== Rap38, 38 kDa ribosome-associated protein in Chlamydomonas reinhardtii [Q6Y682] ==

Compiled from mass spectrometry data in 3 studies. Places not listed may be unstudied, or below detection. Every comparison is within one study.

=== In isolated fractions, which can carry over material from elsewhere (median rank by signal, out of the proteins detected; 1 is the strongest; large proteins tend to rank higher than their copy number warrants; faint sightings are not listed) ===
• cultured cells, membranes | #190 of 1800 (1 study)
• cultured cells, extracellular vesicles | #170 of 1400 (1 study)
• cultured cells, thylakoids | #260 of 2200 (1 study)